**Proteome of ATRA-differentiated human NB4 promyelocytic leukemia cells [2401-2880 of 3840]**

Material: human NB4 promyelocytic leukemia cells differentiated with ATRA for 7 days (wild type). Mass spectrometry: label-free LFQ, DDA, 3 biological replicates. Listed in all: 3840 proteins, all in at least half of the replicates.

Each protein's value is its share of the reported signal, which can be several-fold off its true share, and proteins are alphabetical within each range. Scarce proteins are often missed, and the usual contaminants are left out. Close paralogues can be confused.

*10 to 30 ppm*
• AAMP, Angio-associated migratory cell protein
• AAR2, Protein AAR2 homolog
• ABCB7, Iron-sulfur clusters transporter ABCB7, mitochondrial
• ABHD11, sn-1-specific diacylglycerol lipase ABHD11
• ABHD12, Lysophosphatidylserine lipase ABHD12
• ABHD16A, Phosphatidylserine lipase ABHD16A
• ABR, Active breakpoint cluster region-related protein
• ACAD8, Isobutyryl-CoA dehydrogenase, mitochondrial
• ACSS1, Acetyl-coenzyme A synthetase 2-like, mitochondrial
• ALAD, Delta-aminolevulinic acid dehydratase
• ANAPC1, Anaphase-promoting complex subunit 1
• ANKRD13A, Ankyrin repeat domain-containing protein 13A
• AP3S1, AP-3 complex subunit sigma-1
• AP5Z1, AP-5 complex subunit zeta-1
• APOOL, MICOS complex subunit MIC27
• ARFGAP1, ADP-ribosylation factor GTPase-activating protein 1
• ARFGAP2, ADP-ribosylation factor GTPase-activating protein 2
• ARG1, Arginase-1
• ARHGEF7, Rho guanine nucleotide exchange factor 7
• ARIH1, E3 ubiquitin-protein ligase ARIH1
• ARL1, ADP-ribosylation factor-like protein 1
• ARMC10, Armadillo repeat-containing protein 10
• ARMC8, Armadillo repeat-containing protein 8
• ARRB1, Beta-arrestin-1
• ARSA, Arylsulfatase A
• ASNS, Asparagine synthetase [glutamine-hydrolyzing]
• ATG4B, Cysteine protease ATG4B
• ATL2, Atlastin-2
• ATP2B4, Plasma membrane calcium-transporting ATPase 4
• ATP5MG, ATP synthase F(0) complex subunit g, mitochondrial
• ATP5MK, ATP synthase F(0) complex subunit k, mitochondrial
• ATP6AP1, V-type proton ATPase subunit S1
• ATP6AP2, Renin receptor
• ATPAF2, ATP synthase mitochondrial F1 complex assembly factor 2
• B3GAT3, Galactosylgalactosylxylosylprotein 3-beta-glucuronosyltransferase 3
• BACC1, BPTF-associated chromatin complex component 1
• BAG5, BAG family molecular chaperone regulator 5
• BCAT1, Branched-chain-amino-acid aminotransferase, cytosolic
• BCKDK, Branched-chain alpha-ketoacid dehydrogenase kinase
• BCL2L13, Bcl-2-like protein 13
• BECN1, Beclin-1
• BICD2, Protein bicaudal D homolog 2
• BLVRB, Flavin reductase (NADPH)
• BRAT1, Integrator complex assembly factor BRAT1
• BRD4, Bromodomain-containing protein 4
• BRI3, Membrane protein BRI3
• BRK1, Protein BRICK1
• C11orf68, UPF0696 protein C11orf68
• C19orf53, Leydig cell tumor 10 kDa protein homolog
• C2CD5, C2 domain-containing protein 5
• CAMK2D, Calcium/calmodulin-dependent protein kinase type II subunit delta
• CARM1, Histone-arginine methyltransferase CARM1
• CARS2, Probable cysteine--tRNA ligase, mitochondrial
• CASP3, Caspase-3
• CASP7, Caspase-7
• CC2D1A, Coiled-coil and C2 domain-containing protein 1A
• CCDC12, Coiled-coil domain-containing protein 12
• CCDC124, Coiled-coil domain-containing protein 124
• CCM2, Cerebral cavernous malformations 2 protein
• CCNK, Cyclin-K
• CCS, Copper chaperone for superoxide dismutase
• CD300A, CMRF35-like molecule 8
• CD55, Complement decay-accelerating factor
• CDIPT, CDP-diacylglycerol--inositol 3-phosphatidyltransferase
• CELF1, CUGBP Elav-like family member 1
• CEP170, Centrosomal protein of 170 kDa
• CERS2, Ceramide synthase 2
• CHAMP1, Chromosome alignment-maintaining phosphoprotein 1
• CHMP6, Charged multivesicular body protein 6
• CHTOP, Chromatin target of PRMT1 protein
• CIAO2A, Cytosolic iron-sulfur assembly component 2A
• CLIC4, Chloride intracellular channel protein 4
• CLIP1, CAP-Gly domain-containing linker protein 1
• CLK3, Dual specificity protein kinase CLK3
• CLUH, Clustered mitochondria protein homolog
• CNOT3, CCR4-NOT transcription complex subunit 3
• CNTRL, Centriolin
• COA4, Cytochrome c oxidase assembly factor 4 homolog, mitochondrial
• COA6, Cytochrome c oxidase assembly factor 6 homolog
• COA7, Cytochrome c oxidase assembly factor 7
• COIL, Coilin
• COMMD4, COMM domain-containing protein 4
• COMMD6, COMM domain-containing protein 6
• COPS7B, COP9 signalosome complex subunit 7b
• CORO7-PAM16, Coronin
• CPSF4, Cleavage and polyadenylation specificity factor subunit 4
• CRNKL1, Crooked neck-like protein 1
• CTSA, Lysosomal protective protein
• CTSH, Pro-cathepsin H
• CUL2, Cullin-2
• CWC15, Spliceosome-associated protein CWC15 homolog
• CWC27, Spliceosome-associated protein CWC27 homolog
• CXorf38, Uncharacterized protein CXorf38
• CYB5A, Cytochrome b5
• CYB5R4, Cytochrome b5 reductase 4
• CYFIP1, Cytoplasmic FMR1-interacting protein 1
• CYP26A1, Cytochrome P450 26A1
• D2HGDH, D-2-hydroxyglutarate dehydrogenase, mitochondrial
• DAPP1, Dual adapter for phosphotyrosine and 3-phosphotyrosine and 3-phosphoinositide
• DBN1, Drebrin
• DBT, Lipoamide acyltransferase component of branched-chain alpha-keto acid dehydrogenase complex, mitochondrial
• DCAF13, DDB1- and CUL4-associated factor 13
• DDX41, Probable ATP-dependent RNA helicase DDX41
• DDX49, Probable ATP-dependent RNA helicase DDX49
• DDX60L, Probable ATP-dependent RNA helicase DDX60-like
• DENND10/DENND10P1, DENN domain-containing protein 10
• DENND3, DENN domain-containing protein 3
• DHPS, Deoxyhypusine synthase
• DHRS7B, Dehydrogenase/reductase SDR family member 7B
• DIP2B, Disco-interacting protein 2 homolog B
• DOHH, Deoxyhypusine hydroxylase
• DOK1, Docking protein 1
• DPF2, Zinc finger protein ubi-d4
• DR1, Protein Dr1
• DSTN, Destrin
• DYNLL1, Dynein light chain 1, cytoplasmic
• EDC3, Enhancer of mRNA-decapping protein 3
• EED, Polycomb protein EED
• EFL1, Elongation factor-like GTPase 1
• EIF4G3, Eukaryotic translation initiation factor 4 gamma 3
• EMC2, ER membrane protein complex subunit 2
• EMC8, ER membrane protein complex subunit 8
• ENO2, Gamma-enolase
• EPN1, Epsin-1
• ERLEC1, Endoplasmic reticulum lectin 1
• ETFDH, Electron transfer flavoprotein-ubiquinone oxidoreductase, mitochondrial
• EXOC5, Exocyst complex component 5
• EXOC8, Exocyst complex component 8
• EXOSC6, Exosome complex component MTR3
• FADD, FAS-associated death domain protein
• FAF1, FAS-associated factor 1
• FAM114A2, Protein FAM114A2
• FBXL12, F-box/LRR-repeat protein 12
• FCER1G, High affinity immunoglobulin epsilon receptor subunit gamma
• FES, Tyrosine-protein kinase Fes/Fps
• FGL2, Fibroleukin
• FHL3, Four and a half LIM domains protein 3
• FIBP, Acidic fibroblast growth factor intracellular-binding protein
• FIS1, Mitochondrial fission 1 protein
• FMNL1, Formin-like protein 1
• FMR1, Fragile X messenger ribonucleoprotein 1
• FOCAD, Focadhesin
• FOXK1, Forkhead box protein K1
• FOXRED1, FAD-dependent oxidoreductase domain-containing protein 1
• FTSJ1, tRNA (cytidine(32)/guanosine(34)-2'-O)-methyltransferase
• GABARAP, Gamma-aminobutyric acid receptor-associated protein
• GABPA, GA-binding protein alpha chain
• GADD45GIP1, Large ribosomal subunit protein mL64
• GALNT1, Polypeptide N-acetylgalactosaminyltransferase 1
• GALT, Galactose-1-phosphate uridylyltransferase
• GAS7, Growth arrest-specific protein 7
• GATD1, Glutamine amidotransferase-like class 1 domain-containing protein 1
• GBP5, Guanylate-binding protein 5
• GCLC, Glutamate--cysteine ligase catalytic subunit
• GCLM, Glutamate--cysteine ligase regulatory subunit
• GEMIN5, Gem-associated protein 5
• GET4, Golgi to ER traffic protein 4 homolog
• GGA1, ADP-ribosylation factor-binding protein GGA1
• GGT3P/GGT1/GGT2P, Putative glutathione hydrolase 3 proenzyme
• GHITM, Growth hormone-inducible transmembrane protein
• GIT2, ARF GTPase-activating protein GIT2
• GK/GK3, Glycerol kinase
• GOLGB1, Golgin subfamily B member 1
• GPD1L, Glycerol-3-phosphate dehydrogenase 1-like protein
• GRK6, G protein-coupled receptor kinase 6
• GRSF1, G-rich sequence factor 1
• GTF2F1, General transcription factor IIF subunit 1
• GTF3C3, General transcription factor 3C polypeptide 3
• HAX1, HCLS1-associated protein X-1
• HDGFL2, Hepatoma-derived growth factor-related protein 2
• HGS, Hepatocyte growth factor-regulated tyrosine kinase substrate
• HIP1, Huntingtin-interacting protein 1
• HMGN2, Non-histone chromosomal protein HMG-17
• HOOK3, Protein Hook homolog 3
• HSPE1-MOB4, 10 kDa heat shock protein, mitochondrial
• HTRA2, Serine protease HTRA2, mitochondrial
• HVCN1, Voltage-gated hydrogen channel 1
• IFI30, Gamma-interferon-inducible lysosomal thiol reductase
• IFT25, Intraflagellar transport protein 25 homolog
• IKBKG, NF-kappa-B essential modulator
• ILKAP, Integrin-linked kinase-associated serine/threonine phosphatase 2C
• INPP1, Inositol polyphosphate 1-phosphatase
• INTS1, Integrator complex subunit 1
• INTS3, Integrator complex subunit 3
• INTS7, Integrator complex subunit 7
• IRF9, Interferon regulatory factor 9
• JAGN1, Protein jagunal homolog 1
• JAML, Junctional adhesion molecule-like
• KDM2A, Lysine-specific demethylase 2A
• KIF2C, Kinesin-like protein KIF2C
• KIF4A, Chromosome-associated kinesin KIF4A
• LACTB, Serine beta-lactamase-like protein LACTB, mitochondrial
• LAS1L, Ribosomal biogenesis protein LAS1L
• LAT2, Linker for activation of T-cells family member 2
• LEMD3, Inner nuclear membrane protein Man1
• LPGAT1, Acyl-CoA:lysophosphatidylglycerol acyltransferase 1
• LPP, Lipoma-preferred partner
• LRCH4, Leucine-rich repeat and calponin homology domain-containing protein 4
• LRRC25, Leucine-rich repeat-containing protein 25
• LRWD1, Leucine-rich repeat and WD repeat-containing protein 1
• LSM1, U6 snRNA-associated Sm-like protein LSm1
• LSM12, Protein LSM12
• LSM14A, Protein LSM14 homolog A
• LSS, Lanosterol synthase
• MACROD1, ADP-ribose glycohydrolase MACROD1
• MAD2L1, Mitotic spindle assembly checkpoint protein MAD2A
• MAIP1, m-AAA protease-interacting protein 1, mitochondrial
• MAP2K2, Dual specificity mitogen-activated protein kinase kinase 2
• MAU2, MAU2 chromatid cohesion factor homolog
• MBD3, Methyl-CpG-binding domain protein 3
• MBLAC2, Acyl-coenzyme A thioesterase MBLAC2
• MBOAT7, Membrane-bound acylglycerophosphatidylinositol O-acyltransferase MBOAT7
• MED23, Mediator of RNA polymerase II transcription subunit 23
• MEPCE, 7SK snRNA methylphosphate capping enzyme
• MFN2, Mitofusin-2
• MGMT, Methylated-DNA--protein-cysteine methyltransferase
• MGST3, Glutathione S-transferase 3, mitochondrial
• MICOS13, MICOS complex subunit MIC13
• MICU2, Calcium uptake protein 2, mitochondrial
• MIEN1, Migration and invasion enhancer 1
• MMUT, Methylmalonyl-CoA mutase, mitochondrial
• MOCS3, Adenylyltransferase and sulfurtransferase MOCS3
• MON1B, Vacuolar fusion protein MON1 homolog B
• MRPL14, Large ribosomal subunit protein uL14m
• MRPL16, Large ribosomal subunit protein uL16m
• MRPL28, Large ribosomal subunit protein bL28m
• MRPL43, Large ribosomal subunit protein mL43
• MRPL48, Large ribosomal subunit protein mL48
• MRPL50, Large ribosomal subunit protein mL50
• MRPL54, Large ribosomal subunit protein mL54
• MRPL9, Large ribosomal subunit protein bL9m
• MRPS14, Small ribosomal subunit protein uS14m
• MRPS16, Small ribosomal subunit protein bS16m
• MRPS18A, Large ribosomal subunit protein mL66
• MRPS2, Small ribosomal subunit protein uS2m
• MRPS30, Large ribosomal subunit protein mL65
• MRPS34, Small ribosomal subunit protein mS34
• MRPS5, Small ribosomal subunit protein uS5m
• MTA1, Metastasis-associated protein MTA1
• MYD88, Myeloid differentiation primary response protein MyD88
• MYL6B, Myosin light chain 6B
• MYO1E, Unconventional myosin-Ie
• NAA25, N-alpha-acetyltransferase 25, NatB auxiliary subunit
• NAA50, N-alpha-acetyltransferase 50
• NAGPA, N-acetylglucosamine-1-phosphodiester alpha-N-acetylglucosaminidase
• NBN, Nibrin
• NCAPG, Condensin complex subunit 3
• NDE1, Nuclear distribution protein nudE homolog 1
• NDUFA6, NADH dehydrogenase [ubiquinone] 1 alpha subcomplex subunit 6
• NDUFB7, NADH dehydrogenase [ubiquinone] 1 beta subcomplex subunit 7
• NDUFC2, NADH dehydrogenase [ubiquinone] 1 subunit C2
• NDUFS8, NADH dehydrogenase [ubiquinone] iron-sulfur protein 8, mitochondrial
• NECAP2, Adaptin ear-binding coat-associated protein 2
• NFATC2, Nuclear factor of activated T-cells, cytoplasmic 2
• NFKB2, Nuclear factor NF-kappa-B p100 subunit
• NFYA, Nuclear transcription factor Y subunit alpha
• NGDN, Neuroguidin
• NIBAN1, Protein Niban 1
• NLRX1, NLR family member X1
• NOC2L, Nucleolar complex protein 2 homolog
• NOL11, Nucleolar protein 11
• NOSIP, Nitric oxide synthase-interacting protein
• NQO1, NAD(P)H dehydrogenase [quinone] 1
• NRBF2, Nuclear receptor-binding factor 2
• NSA2, Ribosome biogenesis protein NSA2 homolog
• NUB1, NEDD8 ultimate buster 1
• NUBP2, Cytosolic Fe-S cluster assembly factor NUBP2
• NUDCD1, NudC domain-containing protein 1
• NUFIP2, FMR1-interacting protein NUFIP2
• NUP37, Nucleoporin Nup37
• NUP58, Nucleoporin p58/p45
• OGFRL1, Opioid growth factor receptor-like protein 1
• ORM1, Alpha-1-acid glycoprotein 1
• OS9, Protein OS-9
• OTUD6B, Deubiquitinase OTUD6B
• OXCT1, Succinyl-CoA:3-ketoacid coenzyme A transferase 1, mitochondrial
• PALLD, Palladin
• PARP10, Protein mono-ADP-ribosyltransferase PARP10
• PCBD1, Pterin-4-alpha-carbinolamine dehydratase
• PCIF1, mRNA (2'-O-methyladenosine-N(6)-)-methyltransferase
• PCYOX1L, Prenylcysteine oxidase 1-like
• PDCD10, Programmed cell death protein 10
• PES1, Pescadillo homolog
• PEX11B, Peroxisomal membrane protein 11B
• PEX3, Peroxisomal biogenesis factor 3
• PGRMC2, Membrane-associated progesterone receptor component 2
• PIGK, GPI-anchor transamidase
• PIH1D1, PIH1 domain-containing protein 1
• PIK3C3, Phosphatidylinositol 3-kinase catalytic subunit type 3
• PIK3R1, Phosphatidylinositol 3-kinase regulatory subunit alpha
• PIP4K2A, Phosphatidylinositol 5-phosphate 4-kinase type-2 alpha
• PIP4K2B, Phosphatidylinositol 5-phosphate 4-kinase type-2 beta
• PITRM1, Presequence protease, mitochondrial
• PLGRKT, Plasminogen receptor (KT)
• PLOD1, Procollagen-lysine,2-oxoglutarate 5-dioxygenase 1
• PLXNC1, Plexin-C1
• PNPLA6, Patatin-like phospholipase domain-containing protein 6
• POGLUT1, Protein O-glucosyltransferase 1
• POGLUT3, Protein O-glucosyltransferase 3
• POLDIP3, Polymerase delta-interacting protein 3
• POLE3, DNA polymerase epsilon subunit 3
• POLR1B, DNA-directed RNA polymerase I subunit RPA2
• POLR2J3/POLR2J2/POLR2J, DNA-directed RNA polymerase II subunit RPB11-b2
• POP1, Ribonucleases P/MRP protein subunit POP1
• PPAN, Suppressor of SWI4 1 homolog
• PPFIA1, Liprin-alpha-1
• PPIL4, Peptidyl-prolyl cis-trans isomerase-like 4
• PPM1A, Protein phosphatase 1A
• PPP1R18, Phostensin
• PPP1R21, Protein phosphatase 1 regulatory subunit 21
• PPP2R1B, Serine/threonine-protein phosphatase 2A 65 kDa regulatory subunit A beta isoform
• PPP2R5D, Serine/threonine-protein phosphatase 2A 56 kDa regulatory subunit delta isoform
• PPP3CA, Protein phosphatase 3 catalytic subunit alpha
• PPP3CB, Serine/threonine-protein phosphatase 2B catalytic subunit beta isoform
• PPP3R1, Calcineurin subunit B type 1
• PPP4R3A, Serine/threonine-protein phosphatase 4 regulatory subunit 3A
• PPWD1, Peptidylprolyl isomerase domain and WD repeat-containing protein 1
• PRKAB1, 5'-AMP-activated protein kinase subunit beta-1
• PRPF38A, Pre-mRNA-splicing factor 38A
• PSEN1, Presenilin-1
• PSMB5, Proteasome subunit beta type-5
• PSMB6, Proteasome subunit beta type-6
• PSMG2, Proteasome assembly chaperone 2
• PSPH, Phosphoserine phosphatase
• PTBP3, Polypyrimidine tract-binding protein 3
• PTP4A2, Protein tyrosine phosphatase type IVA 2
• PTPN7, Tyrosine-protein phosphatase non-receptor type 7
• PTPN9, Tyrosine-protein phosphatase non-receptor type 9
• PUS7, Pseudouridylate synthase 7 homolog
• PXN, Paxillin
• QARS1, Glutamine--tRNA ligase
• QPRT, Nicotinate-nucleotide pyrophosphorylase [carboxylating]
• QTRT1, Queuine tRNA-ribosyltransferase catalytic subunit 1
• RAB18, Ras-related protein Rab-18
• RAB20, Ras-related protein Rab-20
• RAB3D, Ras-related protein Rab-3D
• RAB5B, Ras-related protein Rab-5B
• RABL6, Rab-like protein 6
• RANBP3, Ran-binding protein 3
• RASA1, Ras GTPase-activating protein 1
• RBM22, Pre-mRNA-splicing factor RBM22
• RBM42, RNA-binding protein 42
• RBM47, RNA-binding protein 47
• RBM7, RNA-binding protein 7
• RBPJ, Recombining binding protein suppressor of hairless
• RCC1L, RCC1-like G exchanging factor-like protein
• RDH11, Retinol dehydrogenase 11
• RECQL5, ATP-dependent DNA helicase Q5
• RFC3, Replication factor C subunit 3
• RHOT2, Mitochondrial Rho GTPase 2
• RIN3, Ras and Rab interactor 3
• RIOK3, Serine/threonine-protein kinase RIO3
• RMC1, Regulator of MON1-CCZ1 complex
• RNASEH2A, Ribonuclease H2 subunit A
• RNF13, E3 ubiquitin-protein ligase RNF13
• RPL26L1, Ribosomal protein uL24-like
• RPRD2, Regulation of nuclear pre-mRNA domain-containing protein 2
• RPS6KA5, Ribosomal protein S6 kinase alpha-5
• RRAGA/RRAGB, Ras-related GTP-binding protein A
• RRAGC/RRAGD, Ras-related GTP-binding protein C
• RRM2, Ribonucleoside-diphosphate reductase subunit M2
• RRP1B, Ribosomal RNA processing protein 1 homolog B
• RRP7A/RRP7BP, Ribosomal RNA-processing protein 7 homolog A
• RSU1, Ras suppressor protein 1
• RTCA, RNA 3'-terminal phosphate cyclase
• RTF1, RNA polymerase-associated protein RTF1 homolog
• RUNX1, Runt-related transcription factor 1
• S100A6, Protein S100-A6
• SAFB2, Scaffold attachment factor B2
• SAP30BP, SAP30-binding protein
• SCAF11, Protein SCAF11
• SCD, Stearoyl-CoA desaturase
• SCYL1, N-terminal kinase-like protein
• SCYL2, SCY1-like protein 2
• SEC24A, Protein transport protein Sec24A
• SEC61G, Protein transport protein Sec61 subunit gamma
• SIRPB1, Signal-regulatory protein beta-1
• SKIC2, Superkiller complex protein 2
• SKIC3, Superkiller complex protein 3
• SLC25A22, Mitochondrial glutamate carrier 1
• SLC25A24, Mitochondrial adenyl nucleotide antiporter SLC25A24
• SLC25A40, Mitochondrial glutathione transporter SLC25A40
• SLC30A1, Proton-coupled zinc antiporter SLC30A1
• SLC4A1AP, Kanadaptin
• SMARCA2, SWI/SNF-related matrix-associated actin-dependent regulator of chromatin subfamily A member 2
• SMARCA4, SWI/SNF-related matrix-associated actin-dependent regulator of chromatin subfamily A member 4
• SMARCC1, SWI/SNF complex subunit SMARCC1
• SMPD4, Sphingomyelin phosphodiesterase 4
• SNRPF, Small nuclear ribonucleoprotein F
• SNX12, Sorting nexin-12
• SNX17, Sorting nexin-17
• SNX9, Sorting nexin-9
• SPART, Spartin
• SRA1, Steroid receptor RNA activator 1
• STAM, Signal transducing adapter molecule 1
• STARD3NL, STARD3 N-terminal-like protein
• STAT5B, Signal transducer and activator of transcription 5B
• STBD1, Starch-binding domain-containing protein 1
• STK11IP, Serine/threonine-protein kinase 11-interacting protein
• STRIP1, Striatin-interacting protein 1
• STX4, Syntaxin-4
• STX8, Syntaxin-8
• SUGP2, SURP and G-patch domain-containing protein 2
• SWAP70, Switch-associated protein 70
• TACC3, Transforming acidic coiled-coil-containing protein 3
• TANK, TRAF family member-associated NF-kappa-B activator
• TAPBPL, Tapasin-related protein
• TARS2, Threonine--tRNA ligase, mitochondrial
• TBC1D10C, Carabin
• TBC1D13, TBC1 domain family member 13
• TBC1D2B, TBC1 domain family member 2B
• TFG, Protein TFG
• TFIP11, Tuftelin-interacting protein 11
• THOC3, THO complex subunit 3
• THOC7, THO complex subunit 7
• TM7SF3, Transmembrane 7 superfamily member 3
• TMCO1, Calcium load-activated calcium channel
• TMEM11, Transmembrane protein 11, mitochondrial
• TMEM160, Transmembrane protein 160
• TMEM97, Sigma intracellular receptor 2
• TMPPE, Transmembrane protein with metallophosphoesterase domain
• TOR1AIP1, Torsin-1A-interacting protein 1
• TOR4A, Torsin-4A
• TP53BP1, TP53-binding protein 1
• TP53I11, Tumor protein p53-inducible protein 11
• TP53RK, EKC/KEOPS complex subunit TP53RK
• TRAF3IP3, TRAF3-interacting JNK-activating modulator
• TRAFD1, TRAF-type zinc finger domain-containing protein 1
• TRAPPC3, Trafficking protein particle complex subunit 3
• TRIAP1, TP53-regulated inhibitor of apoptosis 1
• TRIM14, Tripartite motif-containing protein 14
• TRMT1, tRNA (guanine(26)-N(2))-dimethyltransferase
• TRRAP, Transformation/transcription domain-associated protein
• TSG101, Tumor susceptibility gene 101 protein
• TSR1, Pre-rRNA-processing protein TSR1 homolog
• TWF1, Twinfilin-1
• TXLNA, Alpha-taxilin
• UBAP2, Ubiquitin-associated protein 2
• UBE2G2, Ubiquitin-conjugating enzyme E2 G2
• UBE2R2, Ubiquitin-conjugating enzyme E2 R2
• UBE2V1, Ubiquitin-conjugating enzyme E2 variant 1
• UBE2Z, Ubiquitin-conjugating enzyme E2 Z
• UBE3C, Ubiquitin-protein ligase E3C
• UBXN4, UBX domain-containing protein 4
• UBXN7, UBX domain-containing protein 7
• UHRF2, E3 ubiquitin-protein ligase UHRF2
• UNC45A, Protein unc-45 homolog A
• UNC93B1, Protein unc-93 homolog B1
• UPF3B, Regulator of nonsense transcripts 3B
• UQCC2, Ubiquinol-cytochrome c reductase complex assembly factor 2
• USP11, Ubiquitin carboxyl-terminal hydrolase 11
• USP24, Ubiquitin carboxyl-terminal hydrolase 24
• USP47, Ubiquitin carboxyl-terminal hydrolase 47
• UTP3, Something about silencing protein 10
• UTP6, U3 small nucleolar RNA-associated protein 6 homolog
• VIPAS39, Spermatogenesis-defective protein 39 homolog
• VPS25, Vacuolar protein-sorting-associated protein 25
• VPS36, Vacuolar protein-sorting-associated protein 36
• VPS41, Vacuolar protein sorting-associated protein 41 homolog
• VPS45, Vacuolar protein sorting-associated protein 45
• WASH3P/WASH2P/WASHC1/…, Putative WAS protein family homolog 3
• WASHC3, WASH complex subunit 3
• WDR11, WD repeat-containing protein 11
• WDR26, WD repeat-containing protein 26
• WDR3, WD repeat-containing protein 3
• WDR33, pre-mRNA 3' end processing protein WDR33
• WDR44, WD repeat-containing protein 44
• WDR46, WD repeat-containing protein 46
• WDR70, WD repeat-containing protein 70
• WDR74, WD repeat-containing protein 74
• WNK1, Serine/threonine-protein kinase WNK1
• YBX1, Y-box-binding protein 1
• YIF1B, Protein YIF1B
• YTHDC1, YTH domain-containing protein 1
• YTHDF2, YTH domain-containing family protein 2
• YY1/YY2, Transcriptional repressor protein YY1
• ZDHHC3, Palmitoyltransferase ZDHHC3
• ZNF22, Zinc finger protein 22
• ZNF512, Zinc finger protein 512
• ZNF830, Zinc finger protein 830